Title: DOCK10 – Dedicator of cytokinesis protein 10 in Homo sapiens (entries 1 to 228 of 456)

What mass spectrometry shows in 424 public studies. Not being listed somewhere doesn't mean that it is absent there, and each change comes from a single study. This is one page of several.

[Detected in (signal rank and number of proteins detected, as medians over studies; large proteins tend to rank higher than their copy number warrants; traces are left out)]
  THP-1 macrophages (Homo sapiens with Vaccinia virus) [no. 47 of 7200 (1 study)]
  RC-K8 cells [no. 140 of 7800 (1 study)]
  NALM-6 cells [no. 410 of 8100 (1 study)]
  pleura [no. 350 of 5500 (1 study)]
  1BR3-hTERT cells [no. 530 of 7400 (1 study)]
  peripheral blood mononuclear cells [no. 490 of 5900 (5 studies, 280 to 3100)]
  fibroblasts (Homo sapiens with Murine respirovirus) [no. 560 of 7300 (1 study)]
  CD4+CCR6+ T cells [no. 500 of 5000 (1 study)]
  BLM cells [no. 670 of 7700 (1 study)]
  TIG-3 cells [no. 650 of 6700 (1 study)]
  H460 cells [no. 510 of 3000 (1 study)]
  induced regulatory T cells [no. 550 of 3500 (1 study)]
  osteoblasts [no. 790 of 7100 (1 study)]
  naive T cells [no. 720 of 5400 (1 study)]
  skin-derived mast cells [no. 620 of 4100 (1 study)]
  THP-1 macrophages [no. 620 of 4000 (10 studies, middle half 450 to 870)]
  giant cell tumor of bone cells [no. 850 of 7000 (1 study)]
  memory T cells [no. 770 of 5500 (1 study)]
  GAMG cells [no. 890 of 7000 (2 studies, 800 to 980)]
  blood platelets [no. 610 of 3200 (3 studies, 200 to 1200)]
  activated CD4+ T cells [no. 660 of 3400 (1 study)]
  circulating osteoprogenitor cells [no. 610 of 2900 (1 study)]
  lymphoblastoid cells [no. 700 of 3600 (2 studies, 500 to 900)]
  HFFF2 cells [no. 960 of 6700 (1 study)]
  CD8+ CAR-T cells [no. 940 of 6400 (1 study)]
  iPSC-derived microglia [no. 970 of 6500 (3 studies, 98 to 1100)]
  mesangial cells [no. 1000 of 6800 (1 study)]
  OCI-AML2 cells [no. 880 of 5200 (2 studies, 840 to 920)]
  JJN-3 cells [no. 1200 of 8400 (1 study)]
  CD4+ T cells [no. 920 of 5200 (4 studies, 850 to 2600)]
  T2 cells [no. 890 of 4700 (1 study)]
  SK-MEL-147 cells [no. 1200 of 8000 (1 study)]
  skin mast cells [no. 720 of 2900 (1 study)]
  foreskin fibroblasts [no. 1100 of 7200 (1 study)]
  A-498 cells [no. 1200 of 7400 (1 study)]
  HFFF-TERT fibroblasts [no. 1100 of 6900 (2 studies, 640 to 1600)]
  hTERT RPE-1 cells [no. 1200 of 7800 (2 studies, 1000 to 1400)]
  NCI-H1975 cells [no. 1200 of 7900 (1 study)]
  HFFF-TERT fibroblasts (Homo sapiens with Vaccinia virus) [no. 1200 of 6900 (2 studies, 630 to 1700)]
  SKM-1 cells [no. 1100 of 6000 (1 study)]
  H1975 cells [no. 770 of 3000 (1 study)]
  Mono-Mac-6 cells [no. 1100 of 6000 (1 study)]
  OCI-AML3 cells [no. 940 of 4300 (3 studies, 890 to 1200)]
  MO3.13 cells [no. 700 of 2400 (2 studies, 300 to 1100)]
  MM6 cells [no. 1100 of 5900 (1 study)]
  DKFZ-BT66 cells [no. 1100 of 5700 (1 study)]
  chronic lymphocytic leukemia cells [no. 930 of 3800 (3 studies, 700 to 1400)]
  OE33 cells [no. 910 of 3700 (1 study)]
  mesenchymal stem cells [no. 1300 of 6900 (2 studies, 870 to 1600)]
  U1 cells (Homo sapiens with Human immunodeficiency virus 1) [no. 1200 of 6400 (1 study)]
  monocyte-derived mature dendritic cells [no. 950 of 3900 (1 study)]
  BJ-5ta cells [no. 1200 of 6400 (1 study)]
  SK-MEL-28 cells [no. 1600 of 11000 (1 study)]
  HFE145 cells [no. 770 of 2400 (1 study)]
  perirhinal cortex [no. 1100 of 4900 (1 study)]
  mature monocyte-derived dendritic cells [no. 1000 of 3800 (1 study)]
  monocyte-derived mature dendritic cells (Homo sapiens with Human alphaherpesvirus 2) [no. 1000 of 3900 (1 study)]
  THP-1 cells (Homo sapiens with Mycobacterium marinum) [no. 900 of 3100 (1 study)]
  bone marrow mesenchymal stem cells [no. 1200 of 5500 (2 studies, 360 to 2100)]
  appendix [no. 750 of 2000 (1 study)]
  CD3+ T cells [no. 930 of 3100 (1 study)]
  ovarian clear cell carcinoma cells [no. 1300 of 6100 (1 study)]
  conventional CD4+ T cells [no. 910 of 3000 (1 study)]
  osteosarcoma cells [no. 1400 of 7100 (1 study)]
  monocyte-derived mature dendritic cells (Homo sapiens with Human alphaherpesvirus 1) [no. 1100 of 3900 (1 study)]
  HPNE cells [no. 1200 of 4900 (1 study)]
  HFFF2 cells (Homo sapiens with Human betaherpesvirus 5) [no. 1400 of 6800 (1 study)]
  HFFF-TERT fibroblasts (Homo sapiens with human cytomegalovirus) [no. 1300 of 5800 (1 study)]
  platelets [no. 1000 of 3300 (6 studies, 670 to 2200)]
  U937 cells [no. 1300 of 5800 (5 studies, 680 to 2900)]
  adipose tissue mast cells [no. 960 of 3000 (1 study)]
  intervertebral disc (Homo sapiens with Mycobacterium tuberculosis) [no. 660 of 1400 (1 study)]
  T cells [no. 1200 of 4200 (6 studies, 850 to 1300)]
  MEL202 R625G-DEG cells [no. 1600 of 7900 (1 study)]
  U-87 MG cells [no. 1600 of 7400 (3 studies, 960 to 2300)]
  hippocampus [no. 1300 of 5000 (2 studies, 800 to 1900)]
  melanoma [no. 1600 of 7400 (2 studies, 1500 to 1700)]
  regulatory T cells [no. 1100 of 3100 (1 study)]
  intervertebral disc [no. 730 of 1400 (1 study)]
  microglia [no. 1700 of 7200 (1 study)]
  macrophages [no. 1200 of 3600 (2 studies, 820 to 1500)]
  iPSC-derived macrophages [no. 1300 of 4500 (4 studies, 660 to 1700)]
  SIG-M5 cells [no. 1500 of 5800 (1 study)]
  451Lu cells [no. 1300 of 4000 (1 study)]
  A549 cells (Homo sapiens with Human adenovirus C serotype 5) [no. 1500 of 5600 (1 study)]
  WM239A cells [no. 1700 of 7200 (1 study)]
  bone marrow stromal stem cells [no. 1200 of 3700 (1 study)]
  CD8+ T cell clones [no. 1100 of 2800 (1 study)]
  lung microvascular endothelial cells [no. 1400 of 4600 (1 study)]
  ML-2 cells [no. 1600 of 5800 (1 study)]
  Hs 578T cells [no. 1600 of 5800 (1 study)]
  iPSC-derived astrocytes [no. 1800 of 6900 (2 studies, 1200 to 2300)]
  1321N1 cells [no. 2200 of 11000 (1 study)]
  thymus [no. 1200 of 3100 (1 study)]
  mature monocyte-derived dendritic cells (Homo sapiens with human herpesvirus 2) [no. 1400 of 3800 (1 study)]
  prefrontal cortex [no. 2000 of 8500 (1 study)]
  THP-1 cells [no. 1600 of 4800 (17 studies, middle half 1200 to 2100)]
  SD-1 cells [no. 1700 of 5700 (1 study)]
  RCC4 cells [no. 1800 of 6300 (1 study)]
  mature monocyte-derived dendritic cells (Homo sapiens with human herpesvirus 1) [no. 1400 of 3800 (1 study)]
  fibroblasts (Homo sapiens with human cytomegalovirus) [no. 1900 of 6600 (1 study)]
  CA1 region of hippocampus [no. 1700 of 5300 (1 study)]
  A549 cells (Homo sapiens with Influenza B virus) [no. 1700 of 5300 (1 study)]
  OCI-AML5 cells [no. 1800 of 5900 (1 study)]
  CD8+ T cells [no. 1200 of 2400 (2 studies, 1100 to 1200)]
  kidney tubular epithelial cells [no. 2300 of 9200 (1 study)]
  CD4+ CAR-T cells [no. 1700 of 5100 (1 study)]
  CD34+ hematopoietic stem/progenitor cells [no. 2100 of 7000 (1 study)]
  monocyte-derived macrophages [no. 1600 of 4300 (9 studies, middle half 1000 to 2100)]
  RT-112 cells [no. 1300 of 2600 (1 study)]
  A549 cells (Homo sapiens with Influenza A virus) [no. 2200 of 7100 (4 studies, 1400 to 3700)]
  kidney [no. 1100 of 1900 (2 studies, 550 to 1700)]
  intermediate monocytes [no. 1700 of 4100 (1 study)]
  NCI-H929 cells [no. 2400 of 8500 (1 study)]
  MM.1S cells [no. 2000 of 5600 (8 studies, middle half 1000 to 2500)]
  umbilical cord blood [no. 1200 of 2200 (1 study)]
  SaOS-2 cells [no. 2200 of 7000 (1 study)]
  LX-2 cells [no. 2300 of 7300 (2 studies, 2100 to 2500)]
  A549-ACE2 cells (Homo sapiens with Severe acute respiratory syndrome-related coronavirus) [no. 2000 of 5700 (1 study)]
  HLE-B3 cells [no. 1900 of 4600 (1 study)]
  embryoid bodies [no. 2600 of 9000 (1 study)]
  heart left ventricle [no. 1400 of 2500 (1 study)]
  KG-1a cells [no. 2100 of 6000 (1 study)]
  JeKo-1 cells [no. 2100 of 5500 (1 study)]
  dental pulp stem cells [no. 1900 of 4400 (1 study)]
  LM2 cells [no. 2400 of 7400 (1 study)]
  dentate gyrus [no. 2000 of 4900 (1 study)]
  VM-Cub-1 cells [no. 1400 of 2400 (1 study)]
  pancreatic tumor [no. 2600 of 8200 (2 studies, 1800 to 3500)]
  HSMM-C3 cells [no. 1900 of 4100 (1 study)]
  PL-21 cells [no. 2200 of 5700 (1 study)]
  MOLM-13 cells [no. 2600 of 7600 (2 studies, 1400 to 3800)]
  lung [no. 3000 of 9800 (2 studies, 2900 to 3000)]
  tonsil [no. 2100 of 5000 (1 study)]
  COR-L24 cells [no. 2800 of 8500 (1 study)]
  hCMEC/D3 cells [no. 2200 of 5500 (2 studies, 1200 to 3300)]
  A549 cells (Homo sapiens with Simian adenovirus Y25 with Severe acute respiratory syndrome coronavirus 2) [no. 2400 of 6400 (1 study)]
  QH cells [no. 1800 of 3500 (1 study)]
  olfactory neuroepithelial cells [no. 1600 of 2900 (1 study)]
  fibroblasts [no. 2600 of 7300 (3 studies, 550 to 3900)]
  HT-1080 cells [no. 2500 of 6600 (4 studies, 2000 to 3500)]
  skin fibroblasts [no. 2000 of 4100 (3 studies, 2000 to 3500)]
  Jurkat cells [no. 2500 of 6500 (13 studies, middle half 1700 to 3100)]
  SNU-423 cells [no. 2600 of 6600 (1 study)]
  embryonic stem cells [no. 3000 of 9000 (1 study)]
  BT-549 cells [no. 2700 of 7200 (2 studies, 980 to 4400)]
  RPMI-8226 cells [no. 2500 of 6200 (2 studies, 2400 to 2600)]
  white matter [no. 2300 of 5200 (2 studies, 2300 to 2400)]
  A549-ACE2 cells (Homo sapiens with Severe acute respiratory syndrome coronavirus 2) [no. 2500 of 6000 (2 studies, 2000 to 3100)]
  RD cells [no. 2900 of 7700 (2 studies, 2600 to 3200)]
  tumor-associated macrophages [no. 2200 of 4700 (2 studies, 1000 to 3500)]
  HBLAK cells [no. 1600 of 2400 (1 study)]
  RH36 cells [no. 2200 of 4300 (1 study)]
  bronchoalveolar lavage fluid [no. 2300 of 4600 (1 study)]
  A549-ACE2 cells [no. 2600 of 6000 (2 studies, 2000 to 3200)]
  KG-1 cells [no. 2600 of 6000 (1 study)]
  OV231 cells [no. 2800 of 7200 (1 study)]
  MRC-5 cells [no. 2000 of 3500 (1 study)]
  brain [no. 2500 of 5700 (2 studies, 2000 to 3100)]
  craniopharyngioma [no. 2000 of 3600 (1 study)]
  3D bone model [no. 2000 of 3300 (1 study)]
  breast tumor [no. 2600 of 5800 (2 studies, 2300 to 2900)]
  A549 cells [no. 2900 of 6900 (21 studies, middle half 2500 to 3300)]
  MV4-11 cells [no. 2800 of 6300 (6 studies, 1400 to 3900)]
  SK-N-SH cells (Homo sapiens with Severe acute respiratory syndrome coronavirus 2) [no. 2400 of 4600 (1 study)]
  HFF-1 cells (Homo sapiens with Human betaherpesvirus 5) [no. 2500 of 5100 (1 study)]
  vertebra bone marrow [no. 2600 of 5400 (1 study)]
  monocytes [no. 2000 of 3400 (2 studies, 1800 to 2300)]
  EOL-1 cells [no. 2700 of 5900 (1 study)]
  substantia nigra [no. 2500 of 5200 (1 study)]
  HFFF-TERT fibroblasts (Homo sapiens with Human betaherpesvirus 5) [no. 3000 of 7000 (2 studies, 2300 to 3600)]
  nasal mucosa [no. 2200 of 4000 (1 study)]
  pelvis bone marrow [no. 2600 of 5500 (1 study)]
  EA.hy926 cells [no. 3200 of 7900 (2 studies, 3000 to 3400)]
  TEX cells [no. 3000 of 6800 (1 study)]
  HFF-1 cells [no. 3000 of 7200 (2 studies, 2000 to 4100)]
  THP-1 cells (Homo sapiens with Semliki Forest virus) [no. 2500 of 4900 (1 study)]
  K029A cells [no. 2900 of 6600 (1 study)]
  LNCaP AI cells [no. 3000 of 6700 (1 study)]
  SKOV3-IP1 cells [no. 2900 of 6300 (1 study)]
  Kasumi-1 cells [no. 2400 of 4300 (2 studies, 2100 to 2800)]
  SUM159PT cells [no. 2900 of 6000 (4 studies, 970 to 3700)]
  UM-UC-3 cells [no. 2100 of 3100 (1 study)]
  spleen [no. 2100 of 3200 (1 study)]
  brain endothelial cells [no. 3500 of 8500 (1 study)]
  AML cells [no. 2900 of 5800 (4 studies, 800 to 3000)]
  LPS141 cells [no. 3100 of 6600 (1 study)]
  lung tumor [no. 3100 of 6600 (3 studies, 2300 to 4100)]
  diffuse intrinsic pontine glioma cells [no. 2500 of 4100 (1 study)]
  MKL-1 cells (Homo sapiens with Merkel cell polyomavirus) [no. 2400 of 3900 (1 study)]
  SCC13 cells [no. 2600 of 4400 (1 study)]
  glioblastoma cells [no. 3200 of 6700 (2 studies, 1400 to 5000)]
  RPE1 cells [no. 2800 of 5100 (2 studies, 2600 to 3000)]
  SU.86.86 cells [no. 3500 of 7900 (1 study)]
  aortic endothelial cells [no. 3700 of 8600 (1 study)]
  peripheral blood leukemia cells [no. 3000 of 5600 (3 studies, 2600 to 3000)]
  MOLT-4 cells [no. 3100 of 6100 (1 study)]
  lung endothelial cells [no. 3700 of 8500 (1 study)]
  kidney endothelial cells [no. 3700 of 8500 (1 study)]
  LGG275 astrocytoma cells [no. 3000 of 5300 (1 study)]
  U2OS cells [no. 3700 of 7700 (6 studies, 3100 to 5900)]
  WaGa cells (Homo sapiens with Merkel cell polyomavirus) [no. 2700 of 4200 (1 study)]
  colon [no. 2900 of 4800 (3 studies, 2500 to 4000)]
  synovial membrane [no. 3500 of 7000 (1 study)]
  carotid atherosclerotic plaque [no. 2800 of 4400 (1 study)]
  peripheral blood AML blasts [no. 3200 of 5500 (1 study)]
  medulloblastoma [no. 3600 of 7200 (1 study)]
  HUVEC [no. 3700 of 7500 (4 studies, 2100 to 5100)]
  Merkel cell carcinoma xenograft tumor (Homo sapiens with Mus musculus) [no. 4500 of 11000 (1 study)]
  143B cells [no. 2900 of 4500 (1 study)]
  AML blasts [no. 3300 of 5800 (2 studies, 3000 to 3700)]
  brainstem [no. 2800 of 4000 (1 study)]
  temporal cortex [no. 3200 of 5300 (1 study)]
  CD34+ bone marrow cells [no. 2800 of 4100 (1 study)]
  D283 Med cells [no. 4300 of 9600 (1 study)]
  SK-MEL-2 cells [no. 3600 of 6600 (1 study)]
  iPSC-derived endothelial cells [no. 3600 of 6700 (1 study)]
  ERα-CALUX cells [no. 3000 of 4700 (1 study)]
  dermal fibroblasts [no. 3400 of 5900 (5 studies, 1800 to 3800)]
  MDA-MB-231 cells [no. 3300 of 5400 (4 studies, 2100 to 4700)]
  OCI-Ly1 cells [no. 4000 of 7900 (1 study)]
  DKFZ-BT40 cells [no. 3400 of 5600 (1 study)]
  PC-3 cells [no. 4000 of 7500 (5 studies, 2800 to 5500)]
  DAOY cells [no. 3500 of 5900 (2 studies, 2900 to 4200)]
  pelvis [no. 3400 of 5400 (1 study)]
  high-grade glioma [no. 3100 of 4600 (1 study)]
  SEM cells [no. 4200 of 8100 (1 study)]
  MDA-MB-468 cells [no. 4800 of 11000 (1 study)]